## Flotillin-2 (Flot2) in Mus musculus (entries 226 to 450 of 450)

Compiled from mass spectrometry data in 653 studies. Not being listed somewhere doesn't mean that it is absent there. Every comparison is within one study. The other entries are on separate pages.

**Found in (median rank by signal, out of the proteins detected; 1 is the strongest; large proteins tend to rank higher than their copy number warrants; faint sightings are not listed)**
* BV-2 cells [#3400 of 7100 (2 studies, 2700 to 4000)]
* embryonic stem cells [#3000 of 5600 (15 studies, middle half 2200 to 3200)]
* primary hepatocytes [#2800 of 4900 (2 studies, 2700 to 3000)]
* leukemia stem cells [#3100 of 6100 (2 studies, 740 to 5500)]
* MutuDC cells [#3200 of 6400 (1 study)]
* activated CD4+ T cells [#2800 of 4600 (2 studies, 2600 to 3000)]
* neural stem cells [#3400 of 6500 (2 studies, 1300 to 5500)]
* forebrain excitatory neurons [#2900 of 4700 (1 study)]
* retina [#3100 of 5400 (6 studies, 990 to 4300)]
* T cells [#3300 of 6100 (3 studies, 2400 to 3500)]
* CD8+ T cells [#3500 of 6700 (9 studies, middle half 2700 to 4000)]
* kidney medullary cells [#2800 of 4200 (1 study)]
* posterior presomitic mesoderm [#3700 of 7400 (1 study)]
* jejunum [#3800 of 7600 (2 studies, 3500 to 4000)]
* inhibitory forebrain neurons [#2600 of 3800 (1 study)]
* RAW264.7 cells [#3400 of 6200 (1 study)]
* IMG microglial cells [#3800 of 7700 (2 studies, 3200 to 4400)]
* NSC-34 cells [#3500 of 6300 (1 study)]
* neuroblastoma tumor [#4000 of 8200 (2 studies, 3700 to 4300)]
* microglia [#3600 of 6700 (6 studies, 1100 to 4500)]
* anterior presomitic mesoderm [#3900 of 7500 (1 study)]
* neocortex [#3200 of 5100 (1 study)]
* distal colon [#3500 of 6000 (1 study)]
* somites [#3900 of 7500 (1 study)]
* N9 microglia [#3600 of 6300 (1 study)]
* activated splenocytes [#3400 of 5000 (1 study)]
* brain endothelial cells [#4300 of 7200 (1 study)]
* proximal colon [#3900 of 5900 (1 study)]
* round spermatids [#4300 of 7000 (1 study)]
* testis [#4500 of 7800 (4 studies, 2900 to 5900)]
* intestine [#4900 of 7800 (2 studies, 4600 to 5200)]

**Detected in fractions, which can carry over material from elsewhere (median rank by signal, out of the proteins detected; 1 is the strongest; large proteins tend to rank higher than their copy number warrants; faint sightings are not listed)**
* forebrain, integral membranes [#160 of 1900 (1 study)]
* hippocampus, autophagic vesicles [#160 of 1800 (1 study)]
* prostate dorsolateral lobe, extracellular matrix [#130 of 1200 (1 study)]
* B16-F1 cells, extracellular vesicles [#150 of 1500 (1 study)]
* 67NR cells, extracellular vesicles [#94 of 510 (1 study)]
* spleen, integral membranes [#200 of 2200 (1 study)]
* bone marrow-derived dendritic cells, phagosomes [#220 of 2300 (1 study)]
* brain, synaptic vesicles [#260 of 3100 (1 study)]
* lung, integral membranes [#220 of 2200 (1 study)]
* heart, membranes [#290 of 3800 (2 studies, 170 to 420)]
* cerebral cortex, synaptoneurosomes [#370 of 5500 (2 studies, 350 to 380)]
* cytotoxic T cells, extracellular vesicles [#200 of 1500 (1 study)]
* spinal cord, insoluble fraction [#320 of 3800 (1 study)]
* urinary bladder, integral membranes [#230 of 1800 (1 study)]
* HCA1 hepatocellular carcinoma cells, extracellular vesicles [#130 of 560 (1 study)]
* B16-F10 cells, extracellular vesicles [#220 of 1500 (1 study)]
* brain, extracellular vesicles [#240 of 1600 (2 studies, 220 to 270)]
* lung, nuclear extract [#530 of 7400 (1 study)]
* B16-F1R2 cells, extracellular vesicles [#240 of 1500 (1 study)]
* cerebral cortex, synaptic fraction [#260 of 1700 (1 study)]
* macrophages, ribosomes [#240 of 1400 (1 study)]
* hippocampus, FACS-sorted mossy fiber synaptosomes [#320 of 2400 (1 study)]
* cerebral cortex, synaptosomes [#520 of 6400 (2 studies, 360 to 670)]
* heart, decellularized extracellular matrix [#340 of 2600 (1 study)]
* neocortex, polysomes [#300 of 2000 (1 study)]
* brain, synaptosomes [#290 of 1800 (1 study)]
* striatum synaptosomes, synaptosomes [#350 of 2500 (1 study)]
* Melan-A cells, extracellular vesicles [#200 of 830 (1 study)]
* brain, myelin [#230 of 1000 (1 study)]
* lung, extracellular vesicles [#370 of 2600 (1 study)]
* T-cell blasts, exosomes [#410 of 3100 (1 study)]
* hippocampus, synaptosomes [#470 of 3900 (6 studies, 120 to 640)]
* brain, membranes [#500 of 3900 (3 studies, 490 to 680)]
* heart, integral membranes [#260 of 1100 (1 study)]
* lung, insoluble fraction [#370 of 2000 (1 study)]
* adipocytes, extracellular vesicles [#360 of 1800 (1 study)]
* brain, mitochondria [#480 of 3100 (1 study)]
* striatum, synaptosomes [#840 of 7800 (1 study)]
* GT1-7 cells, light organelle pellet [#570 of 3500 (1 study)]
* kidney, integral membranes [#400 of 1700 (1 study)]
* gonadal white adipocytes, culture medium [#800 of 6900 (1 study)]
* brain, synaptoneurosomes [#650 of 4300 (1 study)]
* bone marrow-derived macrophages, phagosomes [#490 of 2100 (1 study)]
* hippocampus, P2 membrane fraction [#570 of 2900 (1 study)]
* hippocampus, synaptic membranes [#600 of 2900 (1 study)]
* synaptosomes [#620 of 3000 (1 study)]
* cortical neuron neurites, neurites [#770 of 4500 (1 study)]
* cortical neurons, membranes [#510 of 1900 (1 study)]
* C2C12 cells, nucleus [#900 of 5800 (1 study)]
* neocortex, 80S ribosomes [#560 of 2200 (1 study)]
* striatum, synaptic membranes [#620 of 2700 (2 studies, 490 to 750)]
* heart, mitochondria [#550 of 2000 (1 study)]
* tail tendon, soluble fraction [#630 of 2600 (1 study)]
* brown adipose tissue, mitochondria [#820 of 4300 (1 study)]
* T-cell blasts, T-cell immunological synaptosomes [#740 of 3300 (1 study)]
* retina, membranes [#840 of 4200 (1 study)]
* brain microvessels, microvascular fragments [#1300 of 9100 (1 study)]
* RAW264.7 cells, phagosomes [#750 of 2800 (1 study)]
* brain and spinal cord, myelin [#960 of 4400 (1 study)]
* prefrontal cortex, synaptic membranes [#820 of 3100 (1 study)]
* GT1-7 cells, mitochondria [#880 of 3400 (1 study)]
* frontal cortex, synaptosomes [#870 of 3100 (1 study)]
* liver, nuclear extract [#1400 of 6500 (1 study)]
* cortical neuron soma, soma [#1400 of 5800 (1 study)]
* cerebral cortex, cytosol [#1700 of 8200 (1 study)]
* inferior colliculus, synaptosome-enriched P2 fraction [#1400 of 4700 (1 study)]
* bone marrow neutrophils, neutrophil extracellular traps [#1400 of 4600 (1 study)]
* kidney, nuclear extract [#1700 of 7200 (1 study)]
* hippocampus, cytosol [#2000 of 7800 (1 study)]
* bone marrow, membranes [#2600 of 8900 (1 study)]

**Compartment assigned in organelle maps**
* plasma membrane [cortical neurons, primary neurons, kidney, liver, E14TG2a cells]

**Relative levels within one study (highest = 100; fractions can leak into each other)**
* left atrium 100, right atrium 70, right ventricle 57, left ventricle 48
* podocytes 100, mesangial cells 62, glomerular endothelial cells 25
* brain 100, kidney 37, liver 36
* lung 100, thymus 13, spleen 9
* tendon 100, muscle-tendon junction 39, skeletal muscle 27
* cultured microglia 100, BV-2 cells 57, microglia 32
* brain 100, kidney 43, liver 39
* brain 100, lung 92, subcutaneous white adipose tissue 63, gonadal adipose tissue 55, down to small intestine 21
* sciatic nerve 100, dorsal spinal cord 97, dorsal root ganglion 78, paw skin 37
* fractions of neural stem cells: nucleus 100, cytosol 30, whole 30
* striatum 100, tectum 95, septum 87, hippocampus 87, down to cerebellum 40
* fractions of 4T1 cells: 2800 g pellet 100, large extracellular vesicles 60, small extracellular vesicles 37, blebbisomes 32, down to motile vesicles 19

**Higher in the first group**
* primary B cells from mouse lymph nodes | activated vs naive | 1.7-fold (n=3)
* blastocysts from C57BL/6J female x PWK/PhJ male mice, cultured in vitro from 8-cell embryos vs full-grown oocytes of C57BL/6J female mice | blastocyst vs full-grown oocyte | 2.5-fold (n=2)
* single pre-implantation mouse embryos | mTOR inhibitor (5 days) vs normal E4.5 | 1.8-fold (n=4)
* interscapular brown adipose tissue of mice | high-fat diet vs normal chow diet | 1.6-fold (n=4)
* brown adipose tissue of adult male C57BL/6J mice | diet-induced obesity (high-fat diet) vs normal chow control | 1.5-fold (n=6)
* C2C12 mouse myotubes | sorafenib vs DMSO | 1.5-fold (n=3)
* colon of adult C57BL/6 mice | DSS-induced colitis vs healthy control | 1.6-fold (n=2)
* EpCAM+ colonic epithelial cells sorted from distal colon of C57BL/6 mice | wild-type C. rodentium-attached cells (6 dpi) vs uninfected | 1.4-fold (n=3)
* EpCAM+ colonic epithelial cells sorted from distal colon of C57BL/6 mice | CRM12 C. rodentium-attached cells (6 dpi) vs uninfected | 1.5-fold (n=3)
* mouse embryonic fibroblasts and early iPSC colonies during reprogramming with Yamanaka factors | CYLD-deficient vs wild-type, day 3 of reprogramming | 2.3-fold (n=3)
* mouse embryonic fibroblasts and early iPSC colonies during reprogramming with Yamanaka factors | CYLD-deficient vs wild-type, day 4 of reprogramming | 1.5-fold (n=3)
* mouse E14Tg2a embryonic stem cells | serum/LIF steady state vs 2iL ground state | 1.9-fold (n=3)
* mouse E14Tg2a embryonic stem cells | epiblast-like stem cells (72 h) vs 2iL ground state | 1.9-fold (n=3)
* mouse E14Tg2a embryonic stem cells | 2iL to serum/LIF for 1 day vs 2iL | 2-fold (n=3)
* mouse E14Tg2a embryonic stem cells | 2iL to serum/LIF for 7 days vs 2iL | 2.3-fold (n=3)
* mouse E14Tg2a embryonic stem cells | PD0325901 only (CHIR99021 withdrawn) for 3 days vs 2iL | 1.9-fold (n=3)
* mouse EPP2 pancreatic cancer cells with doxycycline-induced Cas9 | Elp3 knockout vs control, both with 50 nM rapamycin | 1.6-fold (n=5)
* mouse EPP2 pancreatic cancer cells with doxycycline-induced Cas9 | 50 nM rapamycin (40 h) vs DMSO in Elp3 knockout cells | 1.5-fold (n=5)
* gastrocnemius muscle of adult male mice | COX10 knockout vs wild type | 2.1-fold (n=3)
* neutrophils differentiated from mouse Hoxb8 cells for 4 days vs mouse Hoxb8 cell-derived progenitors, before differentiation | day 4 neutrophils vs day 0 progenitors, control cells | 35-fold (n=3)
* inguinal white adipose tissue of adult male C57BL/6J mice | high-fat diet-induced obesity vs chow-fed control | 1.9-fold (n=5)
* intestinal epithelial cells isolated from the colon of mice | wild-type Citrobacter rodentium infection vs uninfected | 1.3-fold (n=2)
* kidney of adult mice | unilateral ureteral obstruction vs sham operation | 1.5-fold (n=5)
* kidney of C57BL/6J mice | 4 weeks vs 1 week of age | 1.5-fold (n=10)
* extracted fraction of kidneys from mice | Pkd1nl/nl vs wild type | 3.3-fold (n=4)
* whole lenses of postnatal day 30 C57BL/6J mice vs whole lenses of postnatal day 1 C57BL/6J mice | postnatal day 30 vs postnatal day 1, wild type | 1.5-fold (n=3)
* Lin-negative leukemia stem cells sorted from spleens of leukemic mice | Slc6a6 (TauT) knockout vs wild type | 2.3-fold (n=5)
* liver of BALB/c nude mice | SEKI melanoma xenograft cachexia vs tumour-free controls, females | 1.8-fold (n=2)
* liver of BALB/c nude mice | SEKI melanoma xenograft cachexia vs tumour-free controls, males | 2.2-fold (n=2)
* liver of adult male CD2F1 mice | C26 tumour-bearing cachexia vs PBS control, both vehicle-treated | 2.6-fold (n=4)
* quiescent primary lung fibroblasts from mice, grown to confluence in culture | 32 °C vs 37 °C, both in 350 mOsm/l medium | 1.4-fold (n=2)
* matrix vesicles isolated from extracellular matrix of MC3T3-E1 mouse osteoblast cultures | day 21 vs day 7 of osteogenic differentiation | 1.8-fold (n=3)
* oocyte-like cells (mini-oocytes) induced in culture from mouse embryonic stem cells vs fully grown oocytes collected from ovaries of mice | 4F mini-oocytes (day 21) vs in vivo fully grown oocytes | 1.8-fold (n=3)
* oocyte-like cells (mini-oocytes) induced in culture from mouse embryonic stem cells vs fully grown oocytes collected from ovaries of mice | 8F mini-oocytes (day 21) vs in vivo fully grown oocytes | 1.9-fold (n=3)
* neocortex lysate of CD-1 mice | E15.5 vs E14 | 1.9-fold (n=3)
* mouse NIH-3T3 fibroblasts | valinomycin with oleic acid vs valinomycin alone | 3.5-fold (n=3)
* primary hepatocytes isolated from liver of adult male C57BL/6NTac mice and 2D-cultured vs liver of adult male C57BL/6NTac mice | 24 h 2D culture of primary hepatocytes vs whole liver | 2.2-fold (n=8)
* neural retina of mice | AdipoR1 knockout vs wild type | quantified only in AdipoR1 KO retina (n=6)
* skin of mice | skin incision vs sham | 1.8-fold (n=3)

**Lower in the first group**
* primary B cells from mouse lymph nodes, activated in culture | LPS + IL-4 stimulation vs naive | 8.3-fold (n=3)
* CD19+ B cells sorted from lymph nodes of adult C57BL/6 mice | LPS and IL-4 (24 h) vs naive | 2.3-fold (n=3)
* B cells purified from lymph nodes of adult C57BL/6 mice | anti-IgM + anti-CD40 (40 h) vs naive | 1.9-fold (n=3)
* single pre-implantation mouse embryos | L-carnitine vs none, both under mTOR inhibitor for 2 days | 1.5-fold (n=5)
* single pre-implantation mouse embryos | FOXO inhibitor vs none, both under mTOR inhibitor for 5 days | 1.7-fold (n=4)
* FACS-sorted blood progenitor cells from mice | GATA-2 -77 enhancer mutant vs wild type | 2.5-fold (n=3)
* bone marrow-derived macrophages differentiated in vitro with M-CSF from C57BL/6J mice | LPS (10 ng/ml, 24 h) vs untreated | 1.6-fold (n=4)
* CD8+ T cells from wild-type mice | CD3/CD28 stimulation for 48 h vs not stimulated, Foxk1 knockout | 2.1-fold (n=4)
* cerebellum of adult mice | insulin glargine vs vehicle, in Atm knockout | 2.3-fold (n=3)
* cultured mouse cells with mutant ZNG1 vs cultured mouse cells with wild-type ZNG1 | ZNG1 mutant vs wild type, both with Beng50 | 1.7-fold (n=4)
* mouse embryonic fibroblasts and early iPSC colonies during reprogramming with Yamanaka factors | day 3 vs day 0 of reprogramming, wild-type | 3-fold (n=3)
* mouse embryonic fibroblasts and early iPSC colonies during reprogramming with Yamanaka factors | day 3 vs day 0 of reprogramming, CYLD-deficient | 2.1-fold (n=3)
* mouse embryonic stem cells (E14TG2a) differentiated towards epiblast-like cells | 48 h of epiblast-like cell induction vs untreated | 2-fold (n=4)
* epididymal visceral white adipose tissue of mice | 8 weeks high-fat diet vs 8 weeks regular chow | 1.8-fold (n=5)
* epididymal visceral white adipose tissue of mice | 4 weeks high-fat diet then 4 weeks chow vs 8 weeks regular chow | 2.4-fold (n=5)
* mouse embryonic stem cell-derived gastruloids | 48 h vs 0 h | 1.6-fold (n=3)
* mouse embryonic stem cell-derived gastruloids | 72 h vs 0 h | 1.7-fold (n=3)
* mouse embryonic stem cell-derived gastruloids | 96 h vs 0 h | 1.9-fold (n=3)
* mouse embryonic stem cell-derived gastruloids | 120 h vs 0 h | 1.5-fold (n=3)
* medium conditioned for 24 h by gonadal white adipose tissue adipocytes from high-fat-diet-fed mice | medium from Atg7 knockout adipocytes vs medium from wild type adipocytes, both on high-fat diet | 2-fold (n=4)
* leukemia stem cell-enriched GFP+Kit+ bone marrow cells from mice transplanted with LSK cells transduced with an oncogene | AML1-ETO-driven vs MLL-AF9-driven leukemia | 2.5-fold (n=4)
* liver of mice | HPRT1 DsiRNA lipid nanoparticles vs no lipid nanoparticles, LDLR knockout | 1.6-fold (n=3)
* livers of adult female mice after 24 h fasting | hepatocyte Tsc1 knockout with RagA GTP vs wild type | 1.4-fold (n=4)
* cultured primary mouse mast cells | IL-4 and IL-33 vs untreated | 1.6-fold (n=4)
* cultured primary mouse mast cells | IgE, IL-4 and IL-33 vs untreated | 1.5-fold (n=4)
* mouse NIH-3T3 fibroblasts | valinomycin vs vehicle | 3.2-fold (n=3)
* mouse NIH/3T3 fibroblasts | cycloheximide vs control | 2.3-fold (n=4)
* right ventricle of adult mice | chronic hypoxia vs standard chow diet (normoxia) | 1.6-fold (n=4)
* right ventricle of adult mice | chronic hypoxia added to high-fat diet and L-NAME vs high-fat diet and L-NAME alone | 1.6-fold (n=5)
* sorted male germ cells from mouse testis | early pachytene vs zygotene spermatocytes | 1.5-fold (n=3)

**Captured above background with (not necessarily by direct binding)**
* anti-Caveolin3 pull-downs from mouse cardiomyocyte cell culture vs anti-IgG pull-downs from mouse cardiomyocyte cell culture | Caveolin3 pull-down vs IgG control | 3.3-fold (n=6)
* anti-HA pull-downs from SV40-immortalized mouse embryonic fibroblasts | HA-ATP6V1B2 pull-down vs empty vector control | 7.7-fold (n=4)
* anti-HA pull-downs from homozygous VPS35 D620N knock-in mouse embryonic fibroblasts | LysoTag lysosome IP vs mock IP | 6.3-fold (n=6)
* acyl-biotin exchange pull-downs from immortalized mouse bone marrow-derived macrophages | hydroxylamine-treated vs no-hydroxylamine control, untreated cells | quantified only in untreated HA+ (n=3)
* acyl-biotin exchange pull-downs from immortalized mouse bone marrow-derived macrophages | hydroxylamine-treated vs no-hydroxylamine control, LPS-stimulated cells | quantified only in LPS HA+ (n=3)
* anti-HA lysosome immunoprecipitates from mouse Neuro-2a neuroblastoma cells | TMEM192-3xHA anti-HA LysoIP vs untagged background, cells without human APOE | 12-fold (n=3)
* anti-HA lysosome immunoprecipitates from mouse Neuro-2a neuroblastoma cells | TMEM192-3xHA anti-HA LysoIP vs untagged background, cells expressing human APOE3 | 13-fold (n=3)
* anti-HA lysosome immunoprecipitates from mouse Neuro-2a neuroblastoma cells | TMEM192-3xHA anti-HA LysoIP vs untagged background, cells expressing human APOE4 | 20-fold (n=3)
* streptavidin pull-downs from plantar paw skin of adult mice fed biotin water | Advillin-Cre TurboID vs Cre-negative control, both given biotin water | quantified only in TurboID peripheral terminals (n=9)
* anti-FLAG pull-downs from conditionally immortalized mouse podocytes (hsMPs) expressing 3XFLAG-tagged protein | 3XFLAG-TAZ pull-down vs 3XFLAG-Ruby pull-down | quantified only in TAZ bait (n=5)

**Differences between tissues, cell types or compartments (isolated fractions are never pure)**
* extracellular vesicles from mouse 4T1 breast cancer cells | MoVes vs small EVs | 1.7-fold lower (n=3)
* extracellular vesicles from mouse 4T1 breast cancer cells | MoVes vs large EVs | 3.5-fold lower (n=3)
* Mus musculus | brain capillary fraction vs whole brain lysate | 2.5-fold lower (n=4)
* Mus musculus | isolated brain endothelial cells vs full brain tissue | 3.4-fold lower (n=4)
* Mus musculus synaptic membranes | cerebellum vs hippocampus, males | 2.5-fold lower (n=4)
* Mus musculus | cerebellum vs frontal cortex | 2.1-fold lower (n=8)
* Mus musculus | GFP-positive interneurons vs GFP-negative cells, both sham | 1.8-fold higher (n=6)
* laser-capture microdissected regions of mouse small intestine | crypt region (Paneth cell-enriched) vs smooth muscle | 6.1-fold lower (n=3)
* Mus musculus | kidney vs brain | 2.7-fold lower (n=2)
* Mus musculus | kidney vs brain | 2.3-fold lower (n=2)
* heart tissue of mice | left atrium vs left ventricle | 1.9-fold higher (n=3)
* hepatocytes sorted by CD73 and E-cadherin from mouse liver | lobule layer 8 vs lobule layer 1 | 2.5-fold lower (n=5)
* Mus musculus | liver vs brain | 2.7-fold lower (n=2)
* Mus musculus | liver vs brain | 2.6-fold lower (n=2)
* Mus musculus membranes | lung vs liver | 5.9-fold higher (n=3)
* Mus musculus nuclear extract | lung vs liver, ZT7 | 2.3-fold higher (n=3)
* Mus musculus nuclear extract | lung vs liver, ZT10 | 2.8-fold higher (n=3)
* Mus musculus | mesangial cells vs endothelial cells | 2.5-fold higher (n=5)
* mouse neural stem cells | nucleus vs whole cell input | 3.3-fold higher (n=4)
* mouse neural stem cells | nucleus vs cytosol | 3.3-fold higher (n=4)
* Mus musculus | sorted mast cells vs total peritoneal exudate cells | 2.4-fold higher (n=6)
* Mus musculus | podocytes vs endothelial cells | 4-fold higher (n=5)
* Mus musculus T-cell blasts | TIS vs parental cell lysate | 13-fold higher (n=3)
* Mus musculus T-cell blasts | exosomes vs parental cell lysate | 51-fold higher (n=3)
* Mus musculus T-cell blasts | TIS vs parental cell lysate | 33-fold higher (n=3)
* Mus musculus T-cell blasts | exosomes vs parental cell lysate | 23-fold higher (n=3)
* soleus muscle of mice, dissected into parts | tendon vs central muscle | 3.6-fold higher (n=4)
* soleus muscle of mice, dissected into parts | tendon vs muscle-tendon junction | 2.4-fold higher (n=4)

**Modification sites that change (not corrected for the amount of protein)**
* Y163 phosphotyrosine (Q60634): mouse NMuMG mammary epithelial cells stably expressing the indicated construct | Fgfr2 lacking exon 18 vs full-length Fgfr2 | 2.7-fold lower (n=3)
* Y241 phosphotyrosine (Q60634): mouse NMuMG mammary epithelial cells stably expressing the indicated construct | Fgfr2 lacking exon 18 vs full-length Fgfr2 | 6.6-fold lower (n=3)
* Y348 phosphotyrosine (Q60634): mouse NMuMG mammary epithelial cells stably expressing the indicated construct | Fgfr2 lacking exon 18 vs full-length Fgfr2 | 2.5-fold lower (n=3)
* Y351 phosphotyrosine (Q60634): mouse NMuMG mammary epithelial cells stably expressing the indicated construct | Fgfr2 lacking exon 18 vs full-length Fgfr2 | 3.1-fold lower (n=3)